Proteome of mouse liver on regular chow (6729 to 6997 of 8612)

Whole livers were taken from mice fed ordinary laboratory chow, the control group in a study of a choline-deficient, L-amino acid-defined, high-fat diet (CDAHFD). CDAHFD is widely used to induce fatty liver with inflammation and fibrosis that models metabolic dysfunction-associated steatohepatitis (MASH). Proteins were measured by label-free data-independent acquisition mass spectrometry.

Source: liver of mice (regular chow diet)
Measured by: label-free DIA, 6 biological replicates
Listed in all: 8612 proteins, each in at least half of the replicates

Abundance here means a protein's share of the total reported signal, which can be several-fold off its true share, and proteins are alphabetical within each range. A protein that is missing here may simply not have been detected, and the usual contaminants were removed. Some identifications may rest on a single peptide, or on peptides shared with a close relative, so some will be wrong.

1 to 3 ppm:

| gene | protein |
| --- | --- |
| Abt1 | Activator of basal transcription 1 |
| Accs | 1-aminocyclopropane-1-carboxylate synthase-like protein 1 |
| Acd | Adrenocortical dysplasia protein |
| Adam9 | Disintegrin and metalloproteinase domain-containing protein 9 |
| Adck2 | Uncharacterized aarF domain-containing protein kinase 2 |
| Adgrf1 | Adhesion G-protein coupled receptor F1 |
| Aida | Axin interactor, dorsalization-associated protein |
| Akr1b7 | Aldo-keto reductase family 1 member B7 |
| Alkbh7 | Alpha-ketoglutarate-dependent dioxygenase alkB homolog 7, mitochondrial |
| Alpl | Alkaline phosphatase, tissue-nonspecific isozyme |
| Ambra1 | Activating molecule in BECN1-regulated autophagy protein 1 |
| Ankrd44 | Serine/threonine-protein phosphatase 6 regulatory ankyrin repeat subunit B |
| Ankrd49 | Ankyrin repeat domain-containing protein 49 |
| Ano1 | Anoctamin-1 |
| Aoc3 | Amine oxidase [copper-containing] 3 |
| Ap3m2 | AP-3 complex subunit mu-2 |
| Ap4b1 | AP-4 complex subunit beta-1 |
| Aplf | Aprataxin and PNK-like factor |
| App | Amyloid-beta precursor protein |
| Arfrp1 | ADP-ribosylation factor-related protein 1 |
| Arhgap26 | Rho GTPase-activating protein 26 |
| Arhgap4 | Rho GTPase activating protein 4 |
| Arhgef37 | Rho guanine nucleotide exchange factor 37 |
| Arl6 | ADP-ribosylation factor-like protein 6 |
| Arnt | Aryl hydrocarbon receptor nuclear translocator |
| Arsk | Arylsulfatase K |
| Atp2b2 | Plasma membrane calcium-transporting ATPase 2 |
| Atp5f1e | ATP synthase F(1) complex subunit epsilon, mitochondrial |
| Bod1l | Biorientation of chromosomes in cell division protein 1-like 1 |
| Brd9 | Bromodomain-containing protein 9 |
| Btbd9 | BTB/POZ domain-containing protein 9 |
| C1qtnf1 | Complement C1q tumor necrosis factor-related protein 1 |
| C9orf72 | Guanine nucleotide exchange factor C9orf72 homolog |
| Camsap1 | Calmodulin-regulated spectrin-associated protein 1 |
| Card6 | Caspase recruitment domain family, member 6 |
| Ccnt2 | Cyclin-T2 |
| Ccser2 | Serine-rich coiled-coil domain-containing protein 2 |
| Cd180 | CD180 antigen |
| Cd34 | Hematopoietic progenitor cell antigen CD34 |
| Cd48 | CD48 antigen |
| Cdan1 | Codanin-1 |
| Cdc42ep2 | Cdc42 effector protein 2 |
| Cdk7 | Cyclin-dependent kinase 7 |
| Cep41 | Centrosomal protein of 41 kDa |
| Cflar | CASP8 and FADD-like apoptosis regulator |
| Chd1l | Chromodomain-helicase-DNA-binding protein 1-like |
| Chd8 | Chromodomain-helicase-DNA-binding protein 8 |
| Cinp | Cyclin-dependent kinase 2-interacting protein |
| Clec14a | C-type lectin domain family 14 member A |
| Clec16a | Protein CLEC16A |
| Clic5 | Chloride intracellular channel protein 5 |
| Clock | Circadian locomoter output cycles protein kaput |
| Cntrl | Centriolin |
| Cox10 | Protoheme IX farnesyltransferase, mitochondrial |
| Cwc25 | Pre-mRNA-splicing factor CWC25 homolog |
| Cyp4a31 | Cytochrome P450, family 4, subfamily a, polypeptide 31 |
| Cyth3 | Cytohesin-3 |
| Ddx54 | ATP-dependent RNA helicase DDX54 |
| Ddx60 | DExD/H box helicase 60 |
| Dennd11 | DENN domain-containing protein 11 |
| Dgka | Diacylglycerol kinase alpha |
| Dgkd | Diacylglycerol kinase delta |
| Dipk1a | Divergent protein kinase domain 1A |
| Dna2 | DNA replication ATP-dependent helicase/nuclease DNA2 |
| Dnase1l3 | Deoxyribonuclease gamma |
| Dop1a | Protein DOP1A |
| Dqx1 | ATP-dependent RNA helicase homolog DQX1 |
| Dusp11 | RNA/RNP complex-1-interacting phosphatase |
| Dvl2 | Segment polarity protein dishevelled homolog DVL-2 |
| Ear1 | Eosinophil cationic protein 1 |
| Ehbp1l1 | EH domain-binding protein 1-like protein 1 |
| Eif4e3 | Eukaryotic translation initiation factor 4E type 3 |
| Eif4enif1 | Eukaryotic translation initiation factor 4E transporter |
| Eola1 | Protein EOLA1 |
| Ep300 | Histone acetyltransferase p300 |
| Eps8 | Epidermal growth factor receptor kinase substrate 8 |
| Ercc5 | DNA excision repair protein ERCC-5 |
| Erg | Transcriptional regulator ERG |
| Fam185a | Protein FAM185A |
| Fam20a | Pseudokinase FAM20A |
| Far1 | Fatty acyl-CoA reductase 1 |
| Fbln2 | Fibulin-2 |
| Fem1aa | Protein fem-1 homolog A-A |
| Ficd | Protein adenylyltransferase FICD |
| Fkbpl | FK506-binding protein-like |
| Flcn | Folliculin |
| Fmnl3 | Formin-like protein 3 |
| Fmod | Fibromodulin |
| Frk | Tyrosine-protein kinase FRK |
| Gas6 | Growth arrest-specific protein 6 |
| Gata4 | Transcription factor GATA-4 |
| Gbp5 | Guanylate-binding protein 5 |
| Gimap8 | GTPase IMAP family member 8 |
| Gjb2 | Gap junction beta-2 protein |
| Gkap1 | G kinase-anchoring protein 1 |
| Glipr2 | Golgi-associated plant pathogenesis-related protein 1 |
| Gm11437 | Uncharacterized protein C17orf78 homolog |
| Gmip | GEM-interacting protein |
| Gpatch2 | G patch domain-containing protein 2 |
| Gpatch8 | G patch domain-containing protein 8 |
| Gtf2h1 | General transcription factor IIH subunit 1 |
| Gtf2h3 | General transcription factor IIH subunit 3 |
| Gtpbp2 | GTP-binding protein 2 |
| H2-DMb2 | H2-M beta 2 |
| H2-M3 | Histocompatibility 2, M region locus 3 |
| Hdac4 | Histone deacetylase 4 |
| Hspbap1 | HSPB1-associated protein 1 |
| Igkv12-41 | Immunoglobulin kappa chain variable 12-41 |
| Igkv2-137 | Immunoglobulin kappa chain variable 2-137 |
| Igkv4-58 | Immunoglobulin kappa chain variable 4-91 |
| Igkv9-120 | Immunoglobulin kappa chain variable 9-120 |
| Igsf8 | Immunoglobulin superfamily member 8 |
| Imp4 | U3 small nucleolar ribonucleoprotein protein IMP4 |
| Irs2 | Insulin receptor substrate 2 |
| Jmy | Junction-mediating and -regulatory protein |
| Kdm5a | Lysine-specific demethylase 5A |
| Kmt2b | Histone-lysine N-methyltransferase 2B |
| Leng1 | Leukocyte receptor cluster member 1 homolog |
| Leng8 | Leukocyte receptor cluster member 8 homolog |
| Lmcd1 | LIM and cysteine-rich domains protein 1 |
| Lmod1 | Leiomodin-1 |
| Lnx2 | Ligand of Numb protein X 2 |
| Lpxn | Leupaxin |
| Lratd2 | LRAT domain containing 1 |
| Ltbp1 | Latent-transforming growth factor beta-binding protein 1 |
| Ly75 | Lymphocyte antigen 75 |
| Map4k4 | Mitogen-activated protein kinase kinase kinase kinase 4 |
| Marf1 | Meiosis regulator and mRNA stability factor 1 |
| Mau2 | MAU2 chromatid cohesion factor homolog |
| Max | Protein max |
| Med12 | Mediator of RNA polymerase II transcription subunit 12 |
| Med13 | Mediator of RNA polymerase II transcription subunit 13 |
| Med8 | Mediator of RNA polymerase II transcription subunit 8 |
| Med9 | Mediator of RNA polymerase II transcription subunit 9 |
| Mettl14 | N(6)-adenosine-methyltransferase non-catalytic subunit METTL14 |
| Mettl15 | 12S rRNA N(4)-cytidine methyltransferase METTL15 |
| Mfge8 | Lactadherin |
| Mfsd1 | Lysosomal dipeptide transporter MFSD1 |
| Mgat5 | Alpha-1,6-mannosylglycoprotein 6-beta-N-acetylglucosaminyltransferase A |
| Mindy2 | Ubiquitin carboxyl-terminal hydrolase MINDY-2 |
| Mmtag2 | Multiple myeloma tumor-associated protein 2 homolog |
| Mrc2 | C-type mannose receptor 2 |
| Mrpl42 | Large ribosomal subunit protein mL42 |
| Naa60 | N-alpha-acetyltransferase 60 |
| Nat1 | Arylamine N-acetyltransferase 1 |
| Ncf1 | Neutrophil cytosol factor 1 |
| Ncoa1 | Nuclear receptor coactivator 1 |
| Ndufb11 | NADH dehydrogenase [ubiquinone] 1 beta subcomplex subunit 11, mitochondrial |
| Nedd1 | Protein NEDD1 |
| Nek3 | Serine/threonine-protein kinase Nek3 |
| Ngrn | Neugrin |
| Nhej1 | Non-homologous end-joining factor 1 |
| Nkap | NF-kappa-B-activating protein |
| Nkrf | NF-kappa-B-repressing factor |
| Noct | Nocturnin |
| Nr3c2 | Mineralocorticoid receptor |
| Nr5a2 | Nuclear receptor subfamily 5 group A member 2 |
| Nsmce3 | Non-structural maintenance of chromosomes element 3 homolog |
| Nsrp1 | Nuclear speckle splicing regulatory protein 1 |
| Nt5m | 5'(3')-deoxyribonucleotidase, mitochondrial |
| Nup42 | Nucleoporin NUP42 |
| Ogfod1 | Prolyl 3-hydroxylase OGFOD1 |
| Orc4 | Origin recognition complex subunit 4 |
| Pagr1a | PAXIP1-associated glutamate-rich protein 1A |
| Palm | Paralemmin-1 |
| Pcnt | Pericentrin |
| Pdcd2l | Programmed cell death protein 2-like |
| Pdgfrb | Platelet-derived growth factor receptor beta |
| Pdp1 | [Pyruvate dehydrogenase [acetyl-transferring]]-phosphatase 1, mitochondrial |
| Pdss2 | All trans-polyprenyl-diphosphate synthase PDSS2 |
| Pdxp | Chronophin |
| Phf10 | PHD finger protein 10 |
| Phf20l1 | PHD finger protein 20-like protein 1 |
| Phf23 | PHD finger protein 23 |
| Phldb1 | Pleckstrin homology-like domain family B member 1 |
| Pigx | GPI alpha-1,4-mannosyltransferase I, stabilizing subunit |
| Plekha3 | Pleckstrin homology domain-containing family A member 3 |
| Polr1e | DNA-directed RNA polymerase I subunit RPA49 |
| Polr1f | DNA-directed RNA polymerase I subunit RPA43 |
| Polr3a | DNA-directed RNA polymerase subunit |
| Pop4 | Ribonuclease P protein subunit p29 |
| Prlr | Prolactin receptor |
| Proz | Vitamin K-dependent protein Z |
| Psat1 | Phosphoserine aminotransferase |
| Q3U6N9 | UPF0488 protein C8orf33 homolog |
| Q3UE31 | Uncharacterized protein KIAA0930 homolog |
| R3hdm1 | R3H domain containing 1 |
| Rassf3 | Ras association domain-containing protein 3 |
| Rbm15b | Putative RNA-binding protein 15B |
| Rbm43 | RNA-binding protein 43 |
| Rbpj | Recombining binding protein suppressor of hairless |
| Recql | ATP-dependent DNA helicase Q1 |
| Reep4 | Receptor expression-enhancing protein 4 |
| Rere | Arginine-glutamic acid dipeptide repeats protein |
| Ring1 | E3 ubiquitin-protein ligase RING1 |
| Rnaseh1 | Ribonuclease H1 |
| Rnf169 | E3 ubiquitin-protein ligase RNF169 |
| Rnf185 | E3 ubiquitin-protein ligase RNF185 |
| Rnf39 | Ring finger protein 39 |
| Robo2 | Roundabout homolog 2 |
| Rps6ka5 | Ribosomal protein S6 kinase alpha-5 |
| Rpusd2 | Pseudouridylate synthase RPUSD2 |
| S100a8 | Protein S100-A8 |
| Sash3 | SAM and SH3 domain-containing protein 3 |
| Scamp5 | Secretory carrier-associated membrane protein 5 |
| Scarf1 | Scavenger receptor class F member 1 |
| Serinc5 | Serine incorporator 5 |
| Setd2 | Histone-lysine N-methyltransferase SETD2 |
| She | SH2 domain-containing adapter protein E |
| Shld2 | Shieldin complex subunit 2 |
| Sik2 | Serine/threonine-protein kinase SIK2 |
| Sike1 | Suppressor of IKBKE 1 |
| Slc12a6 | Solute carrier family 12 member 6 |
| Slc1a5 | Neutral amino acid transporter B(0) |
| Slc22a4 | Solute carrier family 22 member 4 |
| Slc25a30 | Kidney mitochondrial carrier protein 1 |
| Slc36a1 | Proton-coupled amino acid transporter 1 |
| Slc66a2 | Solute carrier family 66 member 2 |
| Spon1 | Spondin-1 |
| Spry4 | Protein sprouty homolog 4 |
| Spsb2 | SPRY domain-containing SOCS box protein 2 |
| Srxn1 | Sulfiredoxin-1 |
| Stat5a | Signal transducer and activator of transcription 5A |
| Sting1 | Stimulator of interferon genes protein |
| Stk39 | STE20/SPS1-related proline-alanine-rich protein kinase |
| Supt3 | SPT3, SAGA and STAGA complex component |
| Taf4 | TATA-box binding protein associated factor 4 |
| Tank | TRAF family member-associated NF-kappa-B activator |
| Taok2 | Serine/threonine-protein kinase TAO2 |
| Tbc1d4 | TBC1 domain family member 4 |
| Tecpr2 | Tectonin beta-propeller repeat containing 2 |
| Tek | Angiopoietin-1 receptor |
| Tfe3 | Transcription factor E3 |
| Thbs4 | Thrombospondin-4 |
| Thg1l | Probable tRNA(His) guanylyltransferase |
| Tjap1 | Tight junction-associated protein 1 |
| Tm2d2 | TM2 domain-containing protein 2 |
| Tm6sf2 | Transmembrane 6 superfamily member 2 |
| Tmbim1 | Protein lifeguard 3 |
| Tmcc3 | Transmembrane and coiled-coil domain protein 3 |
| Tmem192 | Transmembrane protein 192 |
| Tmub1 | Transmembrane and ubiquitin-like domain-containing protein 1 |
| Tnfaip8 | Tumor necrosis factor alpha-induced protein 8 |
| Trim23 | E3 ubiquitin-protein ligase TRIM23 |
| Trim41 | E3 ubiquitin-protein ligase TRIM41 |
| Tti2 | TELO2-interacting protein 2 |
| Ttl | Tubulin--tyrosine ligase |
| Twnk | Twinkle mtDNA helicase |
| Txnl4b | Thioredoxin-like protein 4B |
| Ubxn8 | UBX domain-containing protein 8 |
| Ulk1 | Serine/threonine-protein kinase ULK1 |
| Unk | RING finger protein unkempt homolog |
| Usb1 | U6 snRNA phosphodiesterase 1 |
| Usp28 | Ubiquitin carboxyl-terminal hydrolase 28 |
| Usp45 | Ubiquitin carboxyl-terminal hydrolase 45 |
| Utp25 | U3 small nucleolar RNA-associated protein 25 homolog |
| Vasn | Vasorin |
| Wdfy4 | WD repeat- and FYVE domain-containing protein 4 |
| Wdsub1 | WD repeat, SAM and U-box domain-containing protein 1 |
| Whr1 | Winged helix repair factor 1 |
| Yae1d1 | Yae1 domain containing 1 |
| Yju2 | Splicing factor YJU2 |
| Zc3h12c | Probable ribonuclease ZC3H12C |
| Zdhhc21 | Palmitoyltransferase ZDHHC21 |
| Zfyve27 | Protrudin |
| Znf771 | Zinc finger protein 771 |
| Znf830 | Zinc finger protein 830 |
| Znhit2 | Zinc finger HIT domain-containing protein 2 |
| Zscan26 | Zinc finger and SCAN domain-containing protein 26 |